== Cricetulus griseus 6-phosphogluconate dehydrogenase, decarboxylating (I79_023445) ==

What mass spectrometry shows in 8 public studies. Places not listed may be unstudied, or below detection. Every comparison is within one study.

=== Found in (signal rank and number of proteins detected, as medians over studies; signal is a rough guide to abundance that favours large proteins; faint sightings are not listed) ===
  CHO-K1 cells; no. 73 of 3000 (5 studies, 36 to 150)
  V79 cells; no. 100 of 2200 (1 study)
  CHO-K1GS cells; no. 250 of 4700 (1 study)

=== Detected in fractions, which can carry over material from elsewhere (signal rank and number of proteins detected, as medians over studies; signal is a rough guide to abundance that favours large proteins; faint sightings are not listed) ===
  CHO cells, subcellular fractions pooled; no. 170 of 4600 (1 study)
  CHO cells, culture medium; no. 100 of 1400 (1 study)
  CHO-K1 cells, extracellular vesicles; no. 75 of 280 (1 study)